# HMG1 – 3-hydroxy-3-methylglutaryl-coenzyme A reductase 1, Saccharomyces cerevisiae [P12683]

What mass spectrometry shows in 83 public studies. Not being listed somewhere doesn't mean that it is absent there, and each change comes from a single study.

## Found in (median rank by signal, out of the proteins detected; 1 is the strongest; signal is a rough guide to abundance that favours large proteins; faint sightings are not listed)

* meiotic cells	#600 of 2600 (1 study)
* cultured cells	#1000 of 3400 (64 studies, middle half 700 to 1300)

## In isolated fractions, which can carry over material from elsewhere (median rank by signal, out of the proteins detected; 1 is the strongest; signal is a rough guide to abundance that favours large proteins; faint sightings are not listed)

* cultured cells, 6,000 g pellet	#210 of 4000 (1 study)
* cultured cells, ribosomes	#210 of 1900 (1 study)
* cultured cells, ER membranes, Rtn1 immunoisolation	#200 of 1600 (1 study)
* cultured cells, 3,000 g pellet	#350 of 3900 (1 study)
* cultured cells, insoluble fraction	#310 of 3000 (2 studies, 260 to 360)
* cultured cells, carbonate-washed membranes	#320 of 2900 (1 study)
* cultured cells, vacuoles	#280 of 2100 (1 study)
* cultured cells, pellet fraction (high molecular weight complexes)	#180 of 830 (1 study)
* cultured cells, 1,000 g pellet	#410 of 3900 (1 study)
* cultured cells, nucleus	#390 of 3400 (1 study)
* cultured cells, 12,000 g pellet	#420 of 3600 (1 study)
* cultured cells, ER membranes, Elo3 immunoisolation	#350 of 2100 (1 study)
* cultured cells, vacuolar membrane	#460 of 2600 (1 study)
* cultured cells, mitochondria	#550 of 2900 (4 studies, 250 to 700)
* cultured cells, chromatin	#770 of 4300 (2 studies, 330 to 1200)
* cultured cells, crude membranes	#880 of 3500 (1 study)

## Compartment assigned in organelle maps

* endoplasmic reticulum	yeast cells

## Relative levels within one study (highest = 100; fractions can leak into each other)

* fractions of cultured cells: ER membranes, Rtn1 immunoisolation 100, carbonate-washed membranes 37, crude membranes 15, whole 8
* fractions of cultured cells: 6,000 g pellet 100, 3,000 g pellet 69, 1,000 g pellet 53, 12,000 g pellet 32, down to 78,000 g pellet 1

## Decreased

* nitrogen limitation (C/N 30) vs carbon limitation, in Saccharomyces cerevisiae chemostat cultures at dilution rate 0.2 per hour: 1.7x (n=2)
* nitrogen limitation (C/N 50) vs carbon limitation, in Saccharomyces cerevisiae chemostat cultures at dilution rate 0.2 per hour: 1.7x (n=2)
* Zeocin vs untreated, in wild-type cells, in chromatin fraction of alpha-factor G1-arrested Saccharomyces cerevisiae cells: 1.6x (n=3)
* desiccated and rehydrated soluble fraction vs total lysate, in clarified lysate of Saccharomyces cerevisiae BY4742 cells from log-phase culture: 5.5x (n=3)
* 8 mM DTT (2 h) vs untreated, in whole-cell homogenate of Saccharomyces cerevisiae (strain SSY122) cells grown in SCD medium: 1.7x (n=3)
* prior heat shock vs no heat shock, 1 h glucose starvation, in haploid Saccharomyces cerevisiae cells grown in SCD medium: 1.6x (n=4)

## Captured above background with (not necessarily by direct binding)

* telomeric DNA bait vs control DNA bait pull-down, in pull-downs with DNA baits from soluble protein extracts of telomerase-negative (tlc1) Saccharomyces cerevisiae cells at senescence: 5.5x (n=4)
* ALFA-tagged Lcb1 pull-down vs untagged control pull-down, in anti-ALFA pull-downs from Saccharomyces cerevisiae cells: 2.4x (n=3)
* Pwp2-GFP pull-down vs GFP alone, both with empty vector, in GFP-Trap pull-downs from baker's yeast cells: 2.6x (n=4)
* Pwp2-GFP pull-down vs GFP alone, both with b2-DHFR clogger induced, in GFP-Trap pull-downs from baker's yeast cells: 2x (n=4)
* intermembrane space APEX vs no APEX, wild type, in streptavidin pull-downs of biotinylated proteins from isolated mitochondria of Saccharomyces cerevisiae: quantified only in WT IMS-APEX (n=4)

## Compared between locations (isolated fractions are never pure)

* pellet vs supernatant fraction, unstressed, in high-speed sedimentation fractions of cross-linked lysate of Saccharomyces cerevisiae cells expressing Myc-tagged Tpk3: 7.2x higher (n=3)
* Elo3-isolated ER membranes vs whole cell lysate, in Saccharomyces cerevisiae cells expressing Elo3 bait grown in SCD complete medium: 22x higher (n=3)
* Rtn1-isolated ER membranes vs whole cell lysate, in Saccharomyces cerevisiae cells expressing Rtn1 bait grown in SCD complete medium: 12x higher (n=3)

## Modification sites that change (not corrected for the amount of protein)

* S1048 phosphorylation (P12683): starvation vs exponential growth, in Saccharomyces cerevisiae BY4741 cells: 15x higher (n=2)
* S542 phosphorylation (P12683): rapamycin for 1 h vs untreated, in npr1 deletion cells, in Saccharomyces cerevisiae cells grown in synthetic dextrose complete medium: 1.7x lower (n=3)
* S577 phosphorylation (P12683): nitrogen starvation vs exponential growth, wild type, in Saccharomyces cerevisiae wild-type cells grown in synthetic dextrose complete medium: 1.5x higher (n=6)
* S581 phosphorylation (P12683): starvation vs exponential growth, in Saccharomyces cerevisiae BY4741 cells: 3.3x lower (n=2)
* S583 phosphorylation (P12683): starvation vs exponential growth, in Saccharomyces cerevisiae BY4741 cells: 2x higher (n=2)
* T552 phosphorylation (P12683): rapamycin for 1 h vs untreated, in npr1 deletion cells, in Saccharomyces cerevisiae cells grown in synthetic dextrose complete medium: 1.5x higher (n=3)